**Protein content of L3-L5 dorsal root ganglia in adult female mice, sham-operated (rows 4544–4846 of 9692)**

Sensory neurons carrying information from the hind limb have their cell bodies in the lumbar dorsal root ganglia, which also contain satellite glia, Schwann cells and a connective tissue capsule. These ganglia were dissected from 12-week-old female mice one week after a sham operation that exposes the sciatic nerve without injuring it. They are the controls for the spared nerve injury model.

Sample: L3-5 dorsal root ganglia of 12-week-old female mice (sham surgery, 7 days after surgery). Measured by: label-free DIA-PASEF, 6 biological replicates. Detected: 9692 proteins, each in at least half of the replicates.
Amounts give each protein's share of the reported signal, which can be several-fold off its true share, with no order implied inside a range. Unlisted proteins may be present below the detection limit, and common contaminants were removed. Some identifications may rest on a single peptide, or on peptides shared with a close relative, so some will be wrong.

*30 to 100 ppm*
A1bg (Alpha-1B-glycoprotein); Ankh (Mineralization regulator ANKH); Appl2 (DCC-interacting protein 13-beta); Carmil3 (Capping protein, Arp2/3 and myosin-I linker protein 3); Ccpg1 (Cell cycle progression protein 1); Cd163 (Scavenger receptor cysteine-rich type 1 protein M130); Cmip (C-Maf-inducing protein); Colec12 (Collectin-12); Creld2 (Protein disulfide isomerase Creld2); Cybrd1 (Plasma membrane ascorbate-dependent reductase CYBRD1); Dab2 (Disabled homolog 2); Dnttip2 (Deoxynucleotidyltransferase terminal-interacting protein 2); Dpm3 (Dolichol-phosphate mannosyltransferase subunit 3); Ece1 (Endothelin-converting enzyme 1); Efr3a (Protein EFR3 homolog A); F3 (Tissue factor); Fam234b (Protein FAM234B); Gabpa (GA-binding protein alpha chain).
Git2 (ARF GTPase-activating protein GIT2); Golga7 (Golgin subfamily A member 7); Hax1 (HCLS1-associated protein X-1); Hfm1 (Probable ATP-dependent DNA helicase HFM1); Hlcs (Biotin--protein ligase); Hook2 (Protein Hook homolog 2); Hspa13 (Heat shock 70 kDa protein 13); Ift172 (Intraflagellar transport protein 172 homolog); Irf3 (Interferon regulatory factor 3); Itpka (Inositol-trisphosphate 3-kinase A); Klhl9 (Kelch-like protein 9); Lmcd1 (LIM and cysteine-rich domains protein 1); Map2k6 (Dual specificity mitogen-activated protein kinase kinase 6); Mrps2 (Small ribosomal subunit protein uS2m); Nubpl (Iron-sulfur cluster transfer protein NUBPL); Nup37 (Nucleoporin Nup37); Pfkfb4 (6-phosphofructo-2-kinase/fructose-2,6-bisphosphatase 4); Phax (Phosphorylated adapter RNA export protein).
Pja1 (E3 ubiquitin-protein ligase Praja-1); Pkn2 (Serine/threonine-protein kinase N2); Plekho2 (Pleckstrin homology domain-containing family O member 2); Prmt3 (Protein arginine N-methyltransferase 3); Prps2 (Ribose-phosphate pyrophosphokinase 2); Ptk2 (Focal adhesion kinase 1); Ramac (RNA guanine-N7 methyltransferase activating subunit); Rap2c (Ras-related protein Rap-2c); Siglec1 (Sialoadhesin); Slc35e1 (Solute carrier family 35 member E1); Slc7a2 (Cationic amino acid transporter 2); Szt2 (KICSTOR complex protein SZT2); Tgfbr3 (Transforming growth factor beta receptor type 3); Thoc1 (THO complex subunit 1); Tmbim1 (Protein lifeguard 3); Tmem87b (Transmembrane protein 87B); Tpcn1 (Two pore calcium channel protein 1); Trmt11 (tRNA (guanine(10)-N(2))-methyltransferase TRMT11).
Tspyl4 (Testis-specific Y-encoded-like protein 4); Tuba8 (Tubulin alpha-8 chain); Xpot (Exportin-T); Xrn1 (5'-3' exoribonuclease 1); Yes1 (Tyrosine-protein kinase Yes); Zmat2 (Zinc finger matrin-type protein 2).

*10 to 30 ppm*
Abcc5 (ATP-binding cassette sub-family C member 5); Abcd1 (ATP-binding cassette sub-family D member 1); Abcg1 (ATP-binding cassette sub-family G member 1); Ablim2 (Actin-binding LIM protein 2); Abtb2 (Ankyrin repeat and BTB/POZ domain-containing protein 2); Acap2 (Arf-GAP with coiled-coil, ANK repeat and PH domain-containing protein 2); Acbd6 (Acyl-CoA-binding domain-containing protein 6); Acot8 (Acyl-coenzyme A thioesterase 8); Adgrg1 (Adhesion G-protein coupled receptor G1); Aga (N(4)-(beta-N-acetylglucosaminyl)-L-asparaginase).
Akap10 (A-kinase anchor protein 10, mitochondrial); Akap13 (A-kinase anchor protein 13); Anapc4 (Anaphase-promoting complex subunit 4); Ankrd40 (Ankyrin repeat domain-containing protein 40); Apoc1 (Apolipoprotein C-I); Arfgap1 (ADP-ribosylation factor GTPase-activating protein 1); Arl2bp (ADP-ribosylation factor-like protein 2-binding protein); Arl5a (ADP-ribosylation factor-like protein 5A); Arl6 (ADP-ribosylation factor-like protein 6); Arrb2 (Beta-arrestin-2).
Atp13a3 (Polyamine-transporting ATPase 13A3); Bckdhb (2-oxoisovalerate dehydrogenase subunit beta, mitochondrial); Bid (BH3-interacting domain death agonist); Bsdc1 (BSD domain-containing protein 1); Btd (Biotinidase); C1qa (Complement C1q subcomponent subunit A); Ca4 (Carbonic anhydrase 4); Cacna1c (Voltage-dependent L-type calcium channel subunit alpha-1C); Cacnb3 (Voltage-dependent L-type calcium channel subunit beta-3); Camk1d (Calcium/calmodulin-dependent protein kinase type 1D).
Cap2 (Adenylyl cyclase-associated protein 2); Caps2 (Calcyphosin-2); Ccz1 (Vacuolar fusion protein CCZ1 homolog); Cd68 (Macrosialin); Cdh13 (Cadherin-13); Cetn1/Cetn2 (Centrin-1); Cgref1 (Cell growth regulator with EF hand domain protein 1); Chp2 (Calcineurin B homologous protein 2); Clcn7 (H(+)/Cl(-) exchange transporter 7); Clec10a (C-type lectin domain family 10 member A).
Clic5 (Chloride intracellular channel protein 5); Cmtm4 (CKLF-like MARVEL transmembrane domain-containing protein 4); Cnot3 (CCR4-NOT transcription complex subunit 3); Commd9 (COMM domain-containing protein 9); Coq8b (Atypical kinase COQ8B, mitochondrial); Csnk1g1/Csnk1g2/Csnk1g3 (Casein kinase I isoform gamma-1); Ctr9 (RNA polymerase-associated protein CTR9 homolog); Cul9 (Cullin-9); Cyp2d10/Cyp2d11/Cyp2d26 (Cytochrome P450 2D10); Daam1 (Disheveled-associated activator of morphogenesis 1).
Daam2 (Disheveled-associated activator of morphogenesis 2); Dcaf13 (DDB1- and CUL4-associated factor 13); Dcun1d2 (DCN1-like protein 2); Ddx27 (Probable ATP-dependent RNA helicase DDX27); Ddx50 (ATP-dependent RNA helicase DDX50); Derl2 (Derlin-2); Dgkd/Dgkh (Diacylglycerol kinase delta); Dicer1 (Endoribonuclease Dicer); Dnajb6 (DnaJ homolog subfamily B member 6); Dock3 (Dedicator of cytokinesis protein 3).
Dok4 (Docking protein 4); Dpcd (Protein DPCD); Dpf2 (Zinc finger protein ubi-d4); Ebag9 (Receptor-binding cancer antigen expressed on SiSo cells); Ecm1 (Extracellular matrix protein 1); Elp5 (Elongator complex protein 5); Enpp5 (Ectonucleotide pyrophosphatase/phosphodiesterase family member 5); Entpd3 (Ectonucleoside triphosphate diphosphohydrolase 3); Epb42 (Protein 4.2); Exoc6b (Exocyst complex component 6B).
Fads1 (Acyl-CoA (8-3)-desaturase); Fam241b (Protein FAM241B); Fars2 (Phenylalanine--tRNA ligase, mitochondrial); Fbln2 (Fibulin-2); Fbxo6 (F-box only protein 6); Fgfr1op2 (FGFR1 oncogene partner 2 homolog); Fhit (Bis(5'-adenosyl)-triphosphatase); Fibp (Acidic fibroblast growth factor intracellular-binding protein); Fitm2 (Acyl-coenzyme A diphosphatase FITM2); Fut2/Sec1 (Galactoside alpha-(1,2)-fucosyltransferase 2).
Galnt1 (Polypeptide N-acetylgalactosaminyltransferase 1); Gfer (FAD-linked sulfhydryl oxidase ALR); Gga3 (ADP-ribosylation factor-binding protein GGA3); Golt1b (Vesicle transport protein GOT1B); Gtf3c5 (General transcription factor 3C polypeptide 5); Hdhd3 (Haloacid dehalogenase-like hydrolase domain-containing protein 3); Hdhd5 (Haloacid dehalogenase-like hydrolase domain-containing 5); Heatr5b (HEAT repeat-containing protein 5B); Hebp1 (Heme-binding protein 1); Herc4 (Probable E3 ubiquitin-protein ligase HERC4).
Hgsnat (Heparan-alpha-glucosaminide N-acetyltransferase); Hif1an (Hypoxia-inducible factor 1-alpha inhibitor); Hikeshi (Protein Hikeshi); Hscb (Iron-sulfur cluster co-chaperone protein HscB); Hykk (Hydroxylysine kinase); Ift140 (Intraflagellar transport protein 140 homolog); Inmt (Indolethylamine N-methyltransferase); Ints3 (Integrator complex subunit 3); Ints7 (Integrator complex subunit 7); Ipo11 (Importin-11).
Itprid2 (Protein ITPRID2); Katna1/Katnal1 (Katanin p60 ATPase-containing subunit A1); Lhfpl2 (LHFPL tetraspan subfamily member 2 protein); Lrrc1/Scrib (Leucine-rich repeat-containing protein 1); Lyn (Tyrosine-protein kinase Lyn); Maea (E3 ubiquitin-protein transferase MAEA); Map2k7 (Dual specificity mitogen-activated protein kinase kinase 7); Mapk11 (Mitogen-activated protein kinase 11); Mapk14 (Mitogen-activated protein kinase 14); Med20 (Mediator of RNA polymerase II transcription subunit 20).
Med24 (Mediator of RNA polymerase II transcription subunit 24); Mepce (7SK snRNA methylphosphate capping enzyme); Mgp (Matrix Gla protein); Mkrn2 (E3 ubiquitin-protein ligase makorin-2); Mre11 (Double-strand break repair protein MRE11); Mrpl14 (Large ribosomal subunit protein uL14m); Mrpl17 (Large ribosomal subunit protein bL17m); Mrpl38 (Large ribosomal subunit protein mL38); Mrps18a (Large ribosomal subunit protein mL66); Mrto4 (mRNA turnover protein 4 homolog).
Mterf2 (Transcription termination factor 2, mitochondrial); Mtif2 (Translation initiation factor IF-2, mitochondrial); Mtr (Methionine synthase); Ncbp2 (Nuclear cap-binding protein subunit 2); Ncor2 (Nuclear receptor corepressor 2); Ndst4 (Bifunctional heparan sulfate N-deacetylase/N-sulfotransferase 4); Nelfe (Negative elongation factor E); Nf2 (Merlin); Nfib (Nuclear factor 1 B-type); Nfkb1 (Nuclear factor NF-kappa-B p105 subunit).
Nop10 (H/ACA ribonucleoprotein complex subunit 3); Nrip2 (Nuclear receptor-interacting protein 2); Ntrk1 (High affinity nerve growth factor receptor); Nudcd3 (NudC domain-containing protein 3); Nudt16/Nudt16l1 (U8 snoRNA-decapping enzyme); Numb (Protein numb homolog); Nup210 (Nuclear pore membrane glycoprotein 210); Nynrin (Protein NYNRIN); Obscn (Obscurin); Ociad2 (OCIA domain-containing protein 2).
Otud4 (OTU domain-containing protein 4); P2rx4 (P2X purinoceptor 4); Papola (Poly(A) polymerase alpha); Paqr6 (Membrane progestin receptor delta); Pex1 (Peroxisomal ATPase PEX1); Pfdn6 (Prefoldin subunit 6); Phkb (Phosphorylase b kinase regulatory subunit beta); Phyh (Phytanoyl-CoA dioxygenase, peroxisomal); Pip5k1a (Phosphatidylinositol 4-phosphate 5-kinase type-1 alpha); Pip5k1c (Phosphatidylinositol 4-phosphate 5-kinase type-1 gamma).
Plcxd3 (PI-PLC X domain-containing protein 3); Plod1 (Procollagen-lysine,2-oxoglutarate 5-dioxygenase 1); Pml (Protein PML); Polb (DNA polymerase beta); Ppip5k2 (Inositol hexakisphosphate and diphosphoinositol-pentakisphosphate kinase 2); Ppp2r1b (Serine/threonine-protein phosphatase 2A 65 kDa regulatory subunit A beta isoform); Ppp4r2 (Serine/threonine-protein phosphatase 4 regulatory subunit 2); Ppp6r3 (Serine/threonine-protein phosphatase 6 regulatory subunit 3); Ppt2 (Lysosomal thioesterase PPT2); Prickle2 (Prickle-like protein 2).
Prkci (Protein kinase C iota type); Prkcq (Protein kinase C theta type); Psmd10 (26S proteasome non-ATPase regulatory subunit 10); Psmg1 (Proteasome assembly chaperone 1); Ptdss2 (Phosphatidylserine synthase 2); Pum3 (Pumilio homolog 3); Qsox1 (Sulfhydryl oxidase 1); Qsox2 (Sulfhydryl oxidase 2); Rab39a (Ras-related protein Rab-39A); Rab39b (Ras-related protein Rab-39B).
Rabgap1l (Rab GTPase-activating protein 1-like); Rac2 (Ras-related C3 botulinum toxin substrate 2); Rad50 (DNA repair protein RAD50); Rimoc1 (RAB7A-interacting MON1-CCZ1 complex subunit 1); Rmc1 (Regulator of MON1-CCZ1 complex); Rnf126 (E3 ubiquitin-protein ligase RNF126); Rpap1 (RNA polymerase II-associated protein 1); Rpia (Ribose-5-phosphate isomerase); Rps6kb1 (Ribosomal protein S6 kinase beta-1); Rrs1 (Ribosome biogenesis regulatory protein homolog).
Safb2 (Scaffold attachment factor B2); Sart1 (U4/U6.U5 tri-snRNP-associated protein 1); Sco2 (Protein SCO2 homolog, mitochondrial); Scrn2 (Secernin-2); Sdf2l1 (Stromal cell-derived factor 2-like protein 1); Sema4b (Semaphorin-4B); Sema7a (Semaphorin-7A); Sgpp1 (Sphingosine-1-phosphate phosphatase 1); Sgsm1 (Small G protein signaling modulator 1); Sh3tc2 (SH3 domain and tetratricopeptide repeat-containing protein 2).
Shroom2 (Protein Shroom2); Sirt5 (NAD-dependent protein deacylase sirtuin-5, mitochondrial); Slain2 (SLAIN motif-containing protein 2); Slc22a18; Slc25a14 (Brain mitochondrial carrier protein 1); Slc2a3 (Solute carrier family 2, facilitated glucose transporter member 3); Slc35a3 (UDP-N-acetylglucosamine transporter); Smarcd2 (SWI/SNF-related matrix-associated actin-dependent regulator of chromatin subfamily D member 2); Smcr8 (Guanine nucleotide exchange protein SMCR8); Smdt1 (Essential MCU regulator, mitochondrial).
Smg9 (Nonsense-mediated mRNA decay factor SMG9); Smim12 (Small integral membrane protein 12); Smpdl3a (Cyclic GMP-AMP phosphodiesterase SMPDL3A); Smyd2 (N-lysine methyltransferase SMYD2); Snap23 (Synaptosomal-associated protein 23); Spag7 (Sperm-associated antigen 7); Spats2l (SPATS2-like protein); Spg21 (Maspardin); St6galnac1 (Alpha-N-acetylgalactosaminide alpha-2,6-sialyltransferase 1); Stab1 (Stabilin-1).
Stag2 (Cohesin subunit SA-2); Ston1 (Stonin-1); Stxbp2 (Syntaxin-binding protein 2); Sybu (Syntabulin); Syngap1 (Ras/Rap GTPase-activating protein SynGAP); Syt1/Syt2 (Synaptotagmin-1); Sytl2 (Synaptotagmin-like protein 2); Tamm41 (Phosphatidate cytidylyltransferase, mitochondrial); Tead1/Tead3 (Transcriptional enhancer factor TEF-1); Tle1/Tle2/Tle3/… (Transducin-like enhancer protein 1).
Tmed1 (Transmembrane emp24 domain-containing protein 1); Tmem175 (Endosomal/lysosomal proton channel TMEM175); Tmem176a (Transmembrane protein 176A); Tmem63a (Mechanosensitive cation channel TMEM63A); Tmub1 (Transmembrane and ubiquitin-like domain-containing protein 1); Tnrc6b (Trinucleotide repeat-containing gene 6B protein); Trappc13 (Trafficking protein particle complex subunit 13); Trappc6a (Trafficking protein particle complex subunit 6A); Tsc22d1 (TSC22 domain family protein 1); Ttc19 (Tetratricopeptide repeat protein 19, mitochondrial).
Ttc39c (Tetratricopeptide repeat protein 39C); Tubgcp3 (Gamma-tubulin complex component 3); Ube2g1 (Ubiquitin-conjugating enzyme E2 G1); Ubr2 (E3 ubiquitin-protein ligase UBR2); Use1 (Vesicle transport protein USE1); Vps37c (Vacuolar protein sorting-associated protein 37C); Wdr19 (WD repeat-containing protein 19); Wdr53 (WD repeat-containing protein 53); Wdr91 (WD repeat-containing protein 91); Wwox (WW domain-containing oxidoreductase).
Yipf3 (Protein YIPF3); Zc3h14 (Zinc finger CCCH domain-containing protein 14); Zswim8 (Zinc finger SWIM domain-containing protein 8).